## ARHGEF2 – Rho guanine nucleotide exchange factor 2 in Sus scrofa

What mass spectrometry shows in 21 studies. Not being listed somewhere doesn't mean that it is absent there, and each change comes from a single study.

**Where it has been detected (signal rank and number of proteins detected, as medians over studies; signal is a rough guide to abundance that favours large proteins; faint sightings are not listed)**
caudate nucleus; no. 850 of 5100 (1 study)
anterior pituitary cells; no. 990 of 6400 (1 study)
endometrium; no. 1000 of 5100 (1 study)
lung; no. 1200 of 6100 (1 study)
jejunum; no. 920 of 3500 (1 study)
cerebral cortex; no. 1100 of 4600 (1 study)
distal colon; no. 1100 of 3200 (1 study)
lung; no. 1400 of 4600 (1 study)
peripheral blood mononuclear cells; no. 1200 of 2800 (1 study)
pancreatic ductal organoids; no. 2000 of 8300 (1 study)
lung lower lobe; no. 1300 of 3200 (1 study)
lung upper lobe; no. 1400 of 2900 (1 study)
IPEC-J2 cells (Sus scrofa with Salmonella enterica); no. 1200 of 2100 (1 study)
left ventricle; no. 1800 of 5000 (1 study)
artery; no. 1300 of 2100 (1 study)
airway leukocytes; no. 1500 of 2400 (1 study)
right ventricle; no. 2200 of 5000 (1 study)
left atrium; no. 2200 of 5200 (1 study)
right atrium; no. 2200 of 5200 (1 study)
IPEC-J2 cells; no. 1400 of 2000 (1 study)
proximal colon; no. 1900 of 3500 (1 study)
granulosa cells; no. 2000 of 3700 (2 studies, 1400 to 2700)
pancreas; no. 3000 of 6500 (2 studies, 1900 to 4100)
pituitary gland; no. 3100 of 6400 (1 study)
heart left ventricle; no. 2400 of 3500 (1 study)
liver; no. 3700 of 5600 (1 study)

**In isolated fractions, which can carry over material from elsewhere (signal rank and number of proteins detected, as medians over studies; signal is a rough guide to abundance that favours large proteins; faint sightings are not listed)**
artery, decellularized extracellular matrix; no. 530 of 2400 (1 study)

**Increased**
Duchenne muscular dystrophy model (DMD exon 52 deletion) vs wild type — skeletal muscle (tibialis cranialis) of 3.5-month-old pigs — quantified only in DMD (n=3)